# PAG1 (Phosphoprotein associated with glycosphingolipid-enriched microdomains 1) in Homo sapiens (entries 1 to 168 of 336)

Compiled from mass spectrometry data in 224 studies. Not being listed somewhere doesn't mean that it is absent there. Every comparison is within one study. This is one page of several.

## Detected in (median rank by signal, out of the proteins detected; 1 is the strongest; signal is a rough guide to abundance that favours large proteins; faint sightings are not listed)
- intestine; rank 83 of 2200 (1 study)
- KG-1a cells; rank 370 of 6000 (1 study)
- NALM-6 cells; rank 820 of 8100 (1 study)
- KG-1 cells; rank 730 of 6000 (1 study)
- metastatic pancreatic ductal adenocarcinoma tumor; rank 960 of 7000 (1 study)
- JJN-3 cells; rank 1100 of 8400 (1 study)
- skin-derived mast cells; rank 790 of 4100 (1 study)
- intestinal organoid monolayers (Homo sapiens with microbial community); rank 1200 of 6300 (1 study)
- K029A cells; rank 1300 of 6600 (1 study)
- CCRF-CEM cells; rank 1100 of 3600 (1 study)
- bronchoalveolar lavage fluid; rank 980 of 2000 (1 study)
- neutrophils; rank 1300 of 3200 (3 studies, 1100 to 2000)
- UPMM2 cells; rank 1300 of 3000 (1 study)
- LNCaP AI cells; rank 2100 of 6700 (1 study)
- blood neutrophils; rank 1600 of 3900 (6 studies, 480 to 2900)
- memory T cells; rank 1900 of 5500 (1 study)
- P12-ICHIKAWA cells; rank 1500 of 3300 (1 study)
- OMM2.3 cells; rank 1600 of 3300 (1 study)
- UPMM3 cells; rank 1600 of 3200 (1 study)
- PEER cells; rank 1600 of 3400 (1 study)
- MOLT-4 cells; rank 2200 of 6100 (1 study)
- OCI-AML5 cells; rank 2200 of 5900 (1 study)
- T cells; rank 1900 of 4200 (2 studies, 1800 to 2000)
- lentoid bodies; rank 2800 of 8700 (1 study)
- THP-1 macrophages (Homo sapiens with Vaccinia virus); rank 2600 of 7200 (1 study)
- cortical organoids; rank 2200 of 5400 (2 studies, 1300 to 3200)
- regulatory T cells; rank 1700 of 3100 (1 study)
- SeAx cells; rank 1800 of 3500 (1 study)
- naive T cells; rank 2300 of 5400 (1 study)
- conventional CD4+ T cells; rank 1700 of 3000 (1 study)
- HEK293T cells; rank 2600 of 6300 (9 studies, middle half 2500 to 5100)
- CD8+ T cells; rank 1800 of 2900 (1 study)
- THP-1 macrophages; rank 2500 of 5500 (3 studies, 2000 to 2600)
- MEL202 R625G-DEG cells; rank 3000 of 7900 (1 study)
- CD3+ T cells; rank 1900 of 3100 (1 study)
- Caco-2 cells; rank 2500 of 5200 (1 study)
- CD4+ T cells; rank 3000 of 7700 (2 studies, 2700 to 3400)
- 451Lu cells; rank 2200 of 4000 (1 study)
- pleura; rank 2700 of 5500 (1 study)
- Ramos cells; rank 3000 of 6600 (3 studies, 2900 to 4300)
- OCI-AML2 cells; rank 2700 of 5200 (2 studies, 2200 to 3100)
- MOLM-13 cells; rank 2900 of 5800 (3 studies, 2000 to 5400)
- peripheral blood mononuclear cells; rank 3000 of 6300 (3 studies, 1600 to 4000)
- Caco-2 cells (Homo sapiens with Severe acute respiratory syndrome coronavirus 2); rank 2700 of 5200 (1 study)
- colon organoids; rank 3300 of 7400 (1 study)
- CD4+CCR6+ T cells; rank 2800 of 5000 (1 study)
- CD8+ CAR-T cells; rank 3100 of 6400 (1 study)
- OCI-AML3 cells; rank 2900 of 5200 (2 studies, 2100 to 3600)
- iPSC-derived macrophages; rank 3800 of 9100 (1 study)
- cerebral organoids; rank 3300 of 6800 (2 studies, 3100 to 3500)
- LGG275 astrocytoma cells; rank 2900 of 5300 (1 study)
- patient-derived tumoroids; rank 3300 of 6600 (1 study)
- SK-MEL-28 cells; rank 4200 of 11000 (1 study)
- microglia; rank 3500 of 7200 (1 study)
- cardiac fibroblasts; rank 2600 of 3900 (1 study)
- blood platelets; rank 2600 of 4100 (1 study)
- iPSC-derived microglia; rank 3400 of 6500 (1 study)
- LOUCY cells; rank 2500 of 3600 (1 study)
- THP-1 cells; rank 3200 of 5900 (5 studies, 2100 to 4300)
- 22Rv1 cells; rank 3300 of 6100 (2 studies, 3200 to 3500)
- Kasumi-1 cells; rank 2800 of 4200 (1 study)
- LM2 cells; rank 3700 of 7400 (1 study)
- U937 cells; rank 3600 of 6800 (2 studies)
- HPAC cells; rank 3400 of 6100 (1 study)
- HCCLM3 cells; rank 3400 of 5800 (1 study)
- hippocampal graft (Homo sapiens with Mus musculus); rank 3900 of 7600 (1 study)
- Jurkat cells; rank 4100 of 8400 (2 studies, 3400 to 4800)
- MV4-11 cells; rank 3700 of 6700 (4 studies, 2600 to 5300)
- tonsil; rank 3200 of 5000 (1 study)
- induced neurons; rank 4000 of 7600 (3 studies, 3900 to 4100)
- KM12 cells; rank 3800 of 6700 (1 study)
- AML cells; rank 3500 of 5700 (2 studies, 3100 to 3900)
- monocyte-derived macrophages; rank 3500 of 5700 (4 studies, 2100 to 4400)
- SET-2 cells; rank 3600 of 5900 (1 study)
- SK-MEL-239 cells; rank 3300 of 4700 (1 study)
- NB1 cells; rank 4300 of 8300 (2 studies, 3100 to 5600)
- prostate cancer cells; rank 4700 of 9600 (1 study)
- iPSC-derived astrocytes (Homo sapiens with JC polyomavirus); rank 4300 of 7600 (1 study)
- SCaBER cells; rank 3600 of 5400 (1 study)
- RS4;11 cells; rank 3700 of 5800 (1 study)
- dermal fibroblasts; rank 3800 of 5900 (1 study)
- iPSC-derived retinal pigment epithelium; rank 4300 of 7600 (1 study)
- HFFF-TERT fibroblasts (Homo sapiens with human cytomegalovirus); rank 4300 of 7300 (1 study)
- MM6 cells; rank 3900 of 5900 (1 study)
- TEX cells; rank 4200 of 6800 (1 study)
- MRC-5 cells (Homo sapiens with Simian adenovirus Y25 with Severe acute respiratory syndrome coronavirus 2); rank 3900 of 5900 (1 study)
- iPSC-derived neural cells; rank 4700 of 8300 (1 study)
- MM1 cells; rank 3900 of 5900 (1 study)
- colon goblet cells; rank 4200 of 6800 (1 study)
- MDA-MB-231 cells; rank 4200 of 6400 (7 studies, 1400 to 6400)
- hTERT RPE-1 cells; rank 4500 of 7100 (1 study)
- SUM159PT cells; rank 4500 of 7200 (1 study)
- LS1034 cells; rank 4700 of 7900 (1 study)
- Huh7 cells; rank 4900 of 8600 (2 studies, 3900 to 5900)
- U1 cells (Homo sapiens with Human immunodeficiency virus 1); rank 4200 of 6400 (1 study)
- medulloblastoma; rank 4800 of 7700 (2 studies, 4500 to 5100)
- NCI-H929 cells; rank 5100 of 8500 (1 study)
- RCC4 cells; rank 4400 of 6300 (1 study)
- OCI-Ly1 cells; rank 4900 of 7900 (1 study)
- fibroblasts; rank 4800 of 7300 (1 study)
- SU.86.86 cells; rank 5000 of 7900 (1 study)
- leukemic stem/progenitor cells; rank 5000 of 7800 (1 study)
- fibroblasts (Homo sapiens with Murine respirovirus); rank 4900 of 7300 (1 study)
- colorectal tumor; rank 5700 of 10000 (1 study)
- medulloblastoma tumor; rank 5200 of 8300 (1 study)
- renal proximal tubular epithelial cells (Homo sapiens with BK polyomavirus); rank 5000 of 7500 (1 study)
- HMC3 cells; rank 5200 of 8200 (1 study)
- HEK293 cells; rank 5100 of 7900 (4 studies, 1500 to 6200)
- BT-549 cells; rank 5000 of 7500 (1 study)
- melanoma cells; rank 5000 of 7400 (1 study)
- LS180 cells; rank 6200 of 11000 (1 study)
- lymphoma cell lines; rank 5700 of 9100 (1 study)
- Flp-In T-REx 293 cells; rank 5600 of 8300 (1 study)
- HEK293 Flp-In cells; rank 5700 of 8400 (1 study)
- T-REx-293 cells; rank 6100 of 8900 (1 study)
- D283 Med cells; rank 6400 of 9600 (1 study)
- iPSC-derived cardiomyocytes; rank 7200 of 11000 (1 study)
- 1321N1 cells; rank 7200 of 11000 (1 study)

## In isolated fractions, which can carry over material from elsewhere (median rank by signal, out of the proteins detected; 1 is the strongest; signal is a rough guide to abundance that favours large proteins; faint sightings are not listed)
- KG-1a cells, SMA-resistant membranes; rank 15 of 2700 (1 study)
- NALM-6 cells, SMA-resistant membranes; rank 39 of 580 (1 study)
- Jurkat cells, SMA-resistant membranes; rank 160 of 1500 (1 study)
- regulatory T cells, extracellular vesicles; rank 140 of 840 (1 study)
- Caco-2 cells, membranes; rank 290 of 2600 (1 study)
- CD4+ T cells, extracellular vesicles; rank 220 of 1000 (1 study)
- HEK293T cells, extracellular vesicles; rank 580 of 4200 (1 study)
- P493-6 cells, membranes; rank 540 of 2700 (1 study)
- retinal pigment epithelium, mitochondria-enriched fraction; rank 760 of 4100 (1 study)
- HEK293T cells, REEP5-positive ER membrane vesicles; rank 840 of 3700 (1 study)
- foreskin fibroblasts, nucleus; rank 990 of 4500 (1 study)
- amniotic fluid, extracellular vesicles; rank 870 of 3400 (1 study)
- iPSC-derived cardiac fibroblast matrix, decellularized extracellular matrix; rank 1200 of 5700 (1 study)
- Jurkat cells, extracellular vesicles; rank 1100 of 4600 (1 study)
- NLF cells, plasma membrane; rank 1300 of 4300 (1 study)
- fibroblasts, organelles; rank 1600 of 6700 (1 study)
- metastatic melanoma tissue, extracellular vesicles; rank 1500 of 6000 (1 study)
- fibroblasts, organelles (Homo sapiens with Murine respirovirus); rank 1600 of 6700 (1 study)
- HEK293T cells, microsomes; rank 1900 of 6400 (1 study)

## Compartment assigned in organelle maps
- plasma membrane; HFFF2 cells, NCI-H322 cells, U251 cells, HEK293 cells, THP-1 cells, iNeurons

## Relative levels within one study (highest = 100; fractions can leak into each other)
- haematopoietic and lymphoid cancer cell lines 100, skin cancer cell lines 92, kidney cancer cell lines 63, upper aerodigestive tract cancer cell lines 57, down to biliary tract cancer cell lines 21
- BT-549 cells 100, HCC1569 cells 65, HCC70 cells 55, SK-BR-3 cells 29, down to HCC1954 cells 20
- HCC1143 cells 100, MDA-MB-157 cells 81, HCC38 cells 65, HCC1419 cells 64, down to BT-20 cells 20
- SUM185PE cells 100, BT-549 cells 81, MDA-MB-231 cells 62, HCC1937 cells 40, down to MDA-MB-468 cells 30
- TOM-1 cells cell surface 100, BV-173 cells cell surface 36, SUP-B15 cells cell surface 33, REH cells cell surface 31, down to KOPN-8 cells cell surface 20
- KG-1a cells 100, KG-1 cells 50, OCI-AML5 cells 10, MOLM-13 cells 7, down to PLB-985 cells 1
- G-361 cells 100, RPMI-7951 cells 71, SK-MEL-3 cells 66, SH-4 cells 39, down to A375 cells 8
- SUP-B15 cells 100, NALM-6 cells 62, COG-LL-355h cells 61, MHH-CALL-2 cells 58, down to RPMI-8402 cells 7
- Caco-2 cells membranes 100
- fractions of HEK293T cells: REEP5-positive ER membrane vesicles 100, microsomes 50, whole 24

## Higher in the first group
- human 1BR3-hTERT immortalized fibroblasts | 6 Gy irradiation (48 h) vs untreated, in PBRM1 knockout cells | 1.5x (n=2)
- migrasomes purified from human 786-O renal carcinoma cells | ITM2B knockdown vs control | 1.7x (n=3)
- human acute myeloid leukaemia cells | TGS1 knockdown vs control shRNA | 1.9x (n=3)
- human ASC/TERT1 adipose-derived mesenchymal stem cells carrying an empty vector | osteogenic induction for 14 days vs growth medium (day 0), mock control cells | 1.5x (n=3)
- primary B cells isolated from human peripheral blood and cultured | EBV infection (2 days) vs uninfected | 1.7x (n=3)
- primary B cells isolated from human peripheral blood and cultured | EBV infection (7 days) vs uninfected | 1.4x (n=3)
- primary B cells isolated from human peripheral blood and cultured | EBV infection (14 days) vs uninfected | 1.5x (n=3)
- chromatin fraction of human BLaER1 cells | 24 h after induction vs uninduced, both DMSO vehicle | 6.4x (n=3)
- washed human blood platelets incubated in platelet-rich plasma | TL12-186 (3 µM, 20 h) vs DMSO | 1.4x (n=3)
- chronically stimulated human primary CD8+ T cells expanded in culture | TWS119 (7 µmol/L) vs DMSO | 1.9x (n=3)
- human CHLA-10 Ewing sarcoma cells with doxycycline-inducible EWSR1-FLI1 shRNA | doxycycline-induced EWSR1-FLI1 knockdown vs untreated | 1.7x (n=3)
- differentiated epithelial cells of human colon organoids grown in vitro vs stem cells of human colon organoids grown in vitro | differentiated cells vs stem cells | 3.4x (n=3)
- 10-week cortical organoids differentiated from human induced pluripotent stem cells vs human induced pluripotent stem cells (UCLiOO017-A-1 line) | cortical organoids (IDMA medium) vs undifferentiated iPSCs | quantified only in IDMA organoid (n=3)
- cultured human cells | FBL knockdown vs scrambled control, 48 h | 1.5x (n=3)
- cultured human cells | FBL knockdown vs scrambled control, 96 h | 1.9x (n=3)
- human neural stem cells differentiated in culture for 14 days vs human neural stem cells in culture | 14 days of differentiation (PBS) vs undifferentiated | quantified only in PBS (n=3)
- embryoid bodies differentiated from human H9 embryonic stem cells vs human H9 embryonic stem cells | embryoid body differentiation vs undifferentiated stem cells | 1.6x (n=3)
- human EW-3 Ewing sarcoma cells with doxycycline-inducible EWSR1-ERG shRNA | doxycycline-induced EWSR1-ERG knockdown vs untreated | 1.6x (n=3)
- human gingival fibroblasts cultured in vitro | HSV-1 infection 36 h vs 0 h | 1.7x (n=3)
- human gingival fibroblasts cultured in vitro | HSV-1 infection 48 h vs 0 h | 2.2x (n=3)